Homo sapiens B3KM36 (cDNA FLJ10153 fis, clone HEMBA1003417, highly similar to BAG family molecular chaperone regulator 2)

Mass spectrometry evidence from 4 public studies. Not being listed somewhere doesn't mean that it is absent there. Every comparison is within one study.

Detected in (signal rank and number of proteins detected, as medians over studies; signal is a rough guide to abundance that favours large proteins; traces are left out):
* T2 cells: #1400 of 4700 (1 study)
* hTERT-BJ-5ta fibroblasts: #980 of 2300 (1 study)
* craniopharyngioma: #3300 of 5300 (1 study)

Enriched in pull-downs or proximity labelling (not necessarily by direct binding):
* NLRP1-FLAG pull-down vs GFP-FLAG pull-down — anti-FLAG pull-downs from human HEK293T cells expressing NLRP1-FLAG vs anti-FLAG pull-downs from human HEK293T cells expressing GFP-FLAG — 3.9x